N1-Methylguanosine

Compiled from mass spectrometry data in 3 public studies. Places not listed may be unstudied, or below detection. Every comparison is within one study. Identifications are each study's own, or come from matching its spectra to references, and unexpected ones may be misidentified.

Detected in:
* latex (Hevea brasiliensis)  1 study
* IMR-90 cells (Homo sapiens)  1 study
* blood plasma (Mus musculus)  1 study